**LAP3 Cytosol aminopeptidase in Homo sapiens (entries 1 to 265 of 1326)**

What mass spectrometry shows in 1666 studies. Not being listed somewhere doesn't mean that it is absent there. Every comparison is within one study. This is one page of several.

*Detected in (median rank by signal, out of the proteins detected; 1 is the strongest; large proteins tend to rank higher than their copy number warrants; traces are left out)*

differentiated neural progenitor cells | #68 of 5900 (1 study)
THP-1 cells (Homo sapiens with Mycobacterium marinum) | #50 of 3100 (1 study)
pleura | #86 of 5500 (1 study)
microglia | #100 of 7200 (1 study)
lymphoblastoid cells | #93 of 3600 (2 studies, 90 to 96)
RPMI-8226 cells | #110 of 4900 (3 studies, 70 to 720)
nasal epithelium ALI culture (Homo sapiens with Severe acute respiratory syndrome coronavirus 2) | #110 of 4300 (1 study)
iPSC-derived macrophages | #120 of 4500 (4 studies, 80 to 190)
macrophages | #110 of 3600 (2 studies, 48 to 170)
metastatic tumor | #89 of 2100 (1 study)
NCI-H929 cells | #180 of 8500 (1 study)
hair shaft | #43 of 440 (3 studies, 35 to 77)
spleen | #120 of 3200 (1 study)
MCF7 and T47D cells | #180 of 7400 (1 study)
ocular surface | #86 of 1600 (1 study)
Panc 10.05 cells | #160 of 5500 (1 study)
pericytes (Homo sapiens with Severe acute respiratory syndrome coronavirus 2) | #180 of 6500 (1 study)
Burkitt lymphoma tumor | #160 of 4900 (1 study)
monocyte-derived macrophages | #140 of 3400 (11 studies, middle half 100 to 230)
EGI-1 cells | #180 of 5800 (1 study)
osteoblasts | #200 of 7100 (1 study)
nasal epithelium ALI culture | #160 of 4300 (1 study)
OSU-CLL cells | #71 of 840 (1 study)
choroid plexus organoids | #200 of 6300 (1 study)
primary hepatocytes | #170 of 4900 (3 studies, 160 to 280)
OCI-Ly1 cells | #220 of 7900 (1 study)
kidney tubulointerstitium | #210 of 6800 (1 study)
pericytes (Homo sapiens with Human immunodeficiency virus 1 with Severe acute respiratory syndrome coronavirus 2) | #200 of 6500 (1 study)
NB4 cells | #180 of 4900 (2 studies, 61 to 290)
SaOS-2 cells | #190 of 5400 (2 studies, 130 to 240)
RC-K8 cells | #230 of 7800 (1 study)
pericytes | #210 of 6500 (1 study)
iPSC-derived microglia | #180 of 4800 (4 studies, 49 to 270)
EOL-1 cells | #200 of 5900 (1 study)
SW1463 cells | #250 of 8600 (1 study)
monocyte-derived mature dendritic cells (Homo sapiens with Human alphaherpesvirus 2) | #170 of 3900 (1 study)
LS180 cells | #280 of 11000 (1 study)
HepAD38 cells | #180 of 4400 (1 study)
SeAx cells | #160 of 3500 (1 study)
gastric tumor tissue immune cells | #110 of 1600 (1 study)
monocyte-derived mature dendritic cells | #180 of 3900 (1 study)
liver | #200 of 4700 (21 studies, middle half 130 to 260)
NALM-6 cells | #260 of 8100 (1 study)
lung tumor | #200 of 4700 (5 studies, 92 to 620)
tumor | #240 of 6200 (1 study)
mature monocyte-derived dendritic cells | #180 of 3800 (1 study)
PEO1 cells | #240 of 6300 (1 study)
upper respiratory tract swabs (Homo sapiens with Severe acute respiratory syndrome coronavirus 2) | #100 of 1200 (1 study)
monocyte-derived mature dendritic cells (Homo sapiens with Human alphaherpesvirus 1) | #190 of 3900 (1 study)
kidney cortex | #170 of 3100 (3 studies, 120 to 310)
internal thoracic artery endothelial cells | #170 of 3000 (1 study)
lung adenocarcinoma | #210 of 4800 (2 studies, 130 to 300)
LS1034 cells | #270 of 7900 (1 study)
Huh7 cells (Homo sapiens with MERS coronavirus) | #260 of 6900 (1 study)
mature monocyte-derived dendritic cells (Homo sapiens with human herpesvirus 2) | #190 of 3800 (1 study)
Huh7 cells (Homo sapiens with Severe acute respiratory syndrome coronavirus 2) | #240 of 5900 (2 studies)
pancreatic tumor | #220 of 5100 (4 studies, 210 to 260)
RMG-1 cells | #160 of 2500 (1 study)
OCI-AML5 cells | #240 of 5900 (1 study)
OKF6/TERT1 cells | #200 of 4100 (1 study)
mature monocyte-derived dendritic cells (Homo sapiens with human herpesvirus 1) | #200 of 3800 (1 study)
breast tumor | #180 of 3200 (9 studies, middle half 110 to 250)
KBM-7 cells | #280 of 7500 (1 study)
monocyte-derived dendritic cells | #150 of 2100 (1 study)
ovarian tumor | #280 of 7300 (3 studies, 240 to 300)
liver metastasis | #270 of 7000 (1 study)
fibroblasts (Homo sapiens with human cytomegalovirus) | #270 of 6600 (1 study)
HFFF2 cells (Homo sapiens with Human betaherpesvirus 5) | #270 of 6800 (1 study)
UPMD2 cells | #190 of 3200 (1 study)
KG-1a cells | #260 of 6000 (1 study)
articular chondrocytes | #280 of 7200 (1 study)
KM12L4a cells | #250 of 5600 (1 study)
testis | #210 of 3900 (2 studies, 190 to 220)
H1299 cells | #290 of 7300 (3 studies, 260 to 400)
SW1990 cells | #290 of 7000 (1 study)
oral squamous cell carcinoma tissue | #140 of 1700 (1 study)
hepatocytes | #210 of 3500 (7 studies, 140 to 420)
naive pluripotent stem cells | #230 of 4300 (1 study)
SNU-C5 cells (Homo sapiens with Escherichia coli) | #330 of 9100 (1 study)
HMy2.C1R cells | #310 of 7700 (1 study)
glioblastoma tumor | #200 of 3100 (1 study)
SKM-1 cells | #270 of 6000 (1 study)
SK-N-SH cells (Homo sapiens with Severe acute respiratory syndrome coronavirus 2) | #240 of 4600 (1 study)
iPSC-derived retinal pigment epithelium | #310 of 7600 (1 study)
WM239A cells | #300 of 7200 (1 study)
Huh7 cells (Homo sapiens with SARS coronavirus) | #280 of 6500 (1 study)
THP-1 macrophages | #200 of 3200 (11 studies, middle half 160 to 410)
vertebra | #270 of 5700 (1 study)
endothelial colony forming cells | #330 of 8300 (1 study)
Hep3B2.1-7 cells | #290 of 6600 (1 study)
SNU-C5 cells | #320 of 8000 (1 study)
pancreatic duct-like organoids | #260 of 5200 (2 studies, 35 to 490)
Caco-2 cells (Homo sapiens with Severe acute respiratory syndrome coronavirus 2) | #260 of 5100 (4 studies, 210 to 500)
C1R cells | #180 of 2200 (1 study)
CD34+ hematopoietic stem/progenitor cells | #310 of 7000 (1 study)
circulating osteoprogenitor cells | #200 of 2900 (1 study)
1321N1 cells | #390 of 11000 (1 study)
cartilage chondrocytes | #210 of 3100 (1 study)
WI-38 cells | #190 of 2500 (1 study)
JeKo-1 cells | #290 of 5500 (1 study)
HFF-1 cells (Homo sapiens with Human betaherpesvirus 5) | #270 of 5100 (1 study)
SD-1 cells | #290 of 5700 (1 study)
retinal pigment epithelium | #330 of 7100 (1 study)
bone marrow plasma cells | #280 of 4900 (2 studies, 140 to 410)
KMS-34 cells | #270 of 4700 (1 study)
HFFF-TERT fibroblasts (Homo sapiens with human cytomegalovirus) | #300 of 5800 (1 study)
sperm | #200 of 2600 (9 studies, middle half 150 to 240)
pancreatic cancer cell lines | #240 of 3500 (1 study)
SET-2 cells | #310 of 5900 (1 study)
cancer-associated fibroblasts | #330 of 6700 (2 studies, 190 to 470)
GP2d cells | #320 of 6200 (1 study)
tumor interstitial fluid | #150 of 1400 (2 studies, 140 to 160)
synovial membrane | #340 of 7000 (1 study)
cervical squamous cell carcinoma cells | #320 of 6300 (1 study)
MOLT-4 cells | #300 of 5600 (2 studies, 250 to 360)
K029A cells | #330 of 6600 (1 study)
monocytes | #220 of 2900 (4 studies, 200 to 450)
colorectal tumor | #260 of 4000 (5 studies, 190 to 490)
dental pulp | #120 of 870 (1 study)
ovarian carcinoma | #280 of 4400 (1 study)
PNT1A cells | #310 of 5300 (1 study)
THP-1 macrophages (Homo sapiens with Vaccinia virus) | #360 of 7200 (1 study)
glioblastoma | #250 of 3400 (8 studies, middle half 170 to 420)
H4 cells | #310 of 5100 (1 study)
vertebral bone marrow | #120 of 760 (1 study)
MM6 cells | #330 of 5900 (1 study)
osteosarcoma cells | #370 of 7100 (1 study)
tear fluid | #210 of 2400 (7 studies, 72 to 320)
AC16 cells (Homo sapiens with Severe acute respiratory syndrome coronavirus 2) | #290 of 4400 (1 study)
MM.1S cells | #330 of 5600 (8 studies, middle half 280 to 500)
pelvis | #320 of 5400 (1 study)
NB1 cells | #400 of 8300 (2 studies, 360 to 450)
stem cell-derived cerebral organoids | #330 of 5600 (1 study)
organotypic epidermis | #360 of 6700 (1 study)
nasal mucosa | #220 of 2400 (2 studies, 150 to 290)
THP-1 cells (Homo sapiens with Semliki Forest virus) | #310 of 4900 (1 study)
Ewing sarcoma xenograft tumors (Homo sapiens with Mus musculus) | #340 of 5600 (1 study)
Ramos cells | #300 of 4500 (5 studies, 230 to 620)
GAMG cells | #380 of 7000 (2 studies, 240 to 510)
medulloblastoma | #400 of 7700 (2 studies, 180 to 610)
PL-21 cells | #340 of 5700 (1 study)
GSC456 glioblastoma stem cells | #380 of 7000 (1 study)
Kasumi-1 cells | #300 of 4500 (3 studies, 290 to 450)
tear fluid and conjunctival cells | #150 of 1100 (1 study)
kidney tubular epithelial cells | #440 of 9200 (1 study)
Huh7 cells | #370 of 6500 (14 studies, middle half 270 to 830)
feces | #110 of 610 (1 study)
bladder cancer cell lines | #320 of 4900 (1 study)
NCI-H660 cells | #450 of 9500 (1 study)
perirhinal cortex | #320 of 4900 (1 study)
monocytes (Homo sapiens with Zika virus) | #250 of 2800 (1 study)
liver spheroids | #280 of 3700 (2 studies, 220 to 340)
mammary epithelial and breast cancer cell lines | #300 of 4300 (1 study)
glioma stem cells | #390 of 7000 (3 studies, 380 to 490)
UPMM2 cells | #260 of 3000 (1 study)
pancreatic tumor epithelium | #270 of 3200 (1 study)
skull | #310 of 4200 (2 studies, 270 to 350)
ileum | #280 of 3500 (1 study)
A2780 cells | #370 of 6100 (4 studies, 100 to 900)
dermal interstitial fluid | #170 of 1300 (1 study)
HT-29 cells | #410 of 7100 (6 studies, 160 to 770)
proximal tubular epithelial cells | #380 of 6400 (1 study)
air-liquid interface bronchial epithelial cultures (Homo sapiens with Rhinovirus C) | #210 of 1900 (1 study)
kidney | #250 of 2700 (10 studies, middle half 190 to 350)
LNCaP cells | #340 of 5000 (8 studies, middle half 260 to 400)
cultured cancer cells | #440 of 8300 (1 study)
medulla oblongata | #260 of 2900 (1 study)
CD4+ CAR-T cells | #350 of 5100 (1 study)
TEX cells | #400 of 6800 (1 study)
mitral valve | #270 of 3000 (1 study)
UPMM3 cells | #280 of 3200 (1 study)
lymph node perfusate | #190 of 1500 (1 study)
H226 cells | #280 of 3100 (1 study)
tumor-associated macrophages | #340 of 4700 (2 studies, 120 to 560)
Patu-T cells | #260 of 2800 (1 study)
T2 cells | #340 of 4700 (1 study)
brain microvascular endothelial cells | #350 of 4900 (5 studies, 320 to 1100)
premotor cortex | #300 of 3700 (1 study)
aortic endothelial cells | #390 of 6100 (2 studies, 110 to 680)
ovarian clear cell carcinoma cells | #400 of 6100 (1 study)
cancer cell lines | #420 of 6900 (2 studies, 210 to 630)
293T cells (Homo sapiens with Severe acute respiratory syndrome coronavirus 2) | #440 of 7600 (1 study)
honeycomb cyst airway | #300 of 3500 (1 study)
colon goblet cells | #420 of 6800 (1 study)
RD cells (Homo sapiens with Enterovirus A71) | #260 of 2600 (1 study)
metastatic pancreatic ductal adenocarcinoma tumor | #430 of 7000 (1 study)
MEL202 R625G-DEG cells | #460 of 7900 (1 study)
Mono-Mac-6 cells | #400 of 6000 (1 study)
left atrium | #380 of 5300 (1 study)
jejunal enterocytes | #410 of 6200 (1 study)
jejunal mucosa | #420 of 6400 (1 study)
CD8+ T cell clones | #280 of 2800 (1 study)
MCF7-TR cells | #190 of 1300 (1 study)
right atrium | #380 of 5200 (2 studies)
BT40 cells | #360 of 4600 (1 study)
KURAMOCHI cells | #380 of 5100 (1 study)
HepG2 cells | #410 of 6000 (20 studies, middle half 260 to 560)
HAP1 cells | #450 of 7000 (12 studies, middle half 380 to 530)
skin tumor | #320 of 3500 (2 studies, 170 to 470)
astrocytes (Homo sapiens with Severe acute respiratory syndrome coronavirus 2) | #410 of 5600 (1 study)
colon cancer cells | #420 of 6100 (1 study)
pancreatic tumor stroma | #240 of 1900 (1 study)
acute myeloid leukemia cells | #360 of 4300 (1 study)
placenta barrier model | #460 of 7000 (1 study)
92-1 cells | #300 of 2900 (1 study)
renal proximal tubular epithelial cells (Homo sapiens with BK polyomavirus) | #480 of 7500 (1 study)
carotid atherosclerotic plaque | #300 of 3000 (2 studies, 160 to 440)
renal proximal tubular epithelial cells | #480 of 7500 (1 study)
U1 cells (Homo sapiens with Human immunodeficiency virus 1) | #440 of 6400 (1 study)
HCA2 fibroblasts | #250 of 2000 (1 study)
A-498 cells | #410 of 5300 (2 studies, 360 to 450)
PL45 cells | #280 of 2500 (1 study)
SNU-423 cells | #450 of 6600 (1 study)
QBI-293 cells | #470 of 7000 (1 study)
THP-1 cells | #370 of 4400 (20 studies, middle half 210 to 950)
brainstem | #360 of 4000 (1 study)
SF188 cells | #300 of 2800 (1 study)
thyroid gland | #350 of 4000 (3 studies, 280 to 420)
subcutaneous adipose tissue | #310 of 3100 (4 studies, 260 to 470)
dental pulp stem cells | #370 of 4400 (1 study)
NT2-D1 cells | #390 of 4800 (1 study)
adrenal gland | #450 of 6300 (3 studies, 420 to 970)
gastric tumor stroma | #220 of 1500 (1 study)
SCaBER cells | #420 of 5400 (1 study)
colon mucosa | #350 of 3700 (4 studies, 240 to 650)
NCM460 cells | #210 of 1300 (1 study)
gingival fibroblasts (Homo sapiens with Human alphaherpesvirus 1) | #410 of 5200 (1 study)
melanoma | #490 of 7300 (3 studies, 180 to 540)
lymphoma cell lines | #550 of 9100 (1 study)
cardiac endothelial cells | #530 of 8400 (1 study)
activated CD4+ T cells | #340 of 3400 (1 study)
MEG-01 cells | #500 of 7300 (2 studies, 350 to 640)
BT-20 cells | #450 of 6000 (2 studies, 440 to 460)
bile | #260 of 2000 (2 studies)
PLB-985 cells | #450 of 5900 (1 study)
LX-2 cells | #500 of 7300 (2 studies, 420 to 580)
pelvis bone marrow | #430 of 5500 (1 study)
HL-60 cells | #400 of 4500 (6 studies, 240 to 700)
patient-derived tumoroids | #480 of 6600 (1 study)
ME-1 cells | #440 of 5800 (1 study)
tumor pericytes | #440 of 5600 (1 study)
low-grade serous ovarian carcinoma cell lines | #430 of 5500 (1 study)
AML cells | #450 of 5800 (4 studies, 210 to 770)
head and neck squamous cell carcinoma tumor | #560 of 9200 (1 study)
NCI-H1568 cells | #500 of 7200 (1 study)
LOUCY cells | #360 of 3600 (1 study)
kidney tubules | #420 of 5000 (1 study)
craniopharyngioma | #360 of 3600 (1 study)
tubulointerstitium | #210 of 1300 (1 study)
VL-17A cells | #460 of 6100 (1 study)
SCC13 cells | #390 of 4400 (1 study)
leukemic stem/progenitor cells | #530 of 7800 (1 study)
distal colon | #240 of 1600 (1 study)
melanoma tumor | #310 of 2700 (1 study)
retina | #380 of 4100 (2 studies, 210 to 550)
coronary artery smooth muscle cells | #360 of 3600 (2 studies, 330 to 390)
peripheral blood leukemia cells | #450 of 5600 (3 studies, 430 to 540)
MV4-11 cells | #480 of 6300 (6 studies, 380 to 720)
glomerulus | #240 of 1600 (6 studies, 95 to 430)
HK-2 cells (Homo sapiens with Severe acute respiratory syndrome coronavirus 2) | #400 of 4300 (1 study)
aortic valve | #370 of 3800 (1 study)
RD cells | #530 of 7700 (2 studies, 520 to 550)
pancreatic ductal adenocarcinoma xenograft (Homo sapiens with Mus musculus) | #320 of 2800 (1 study)
oral squamous cell carcinoma | #410 of 4600 (1 study)
iPSC-derived midbrain progenitor cells | #500 of 6700 (1 study)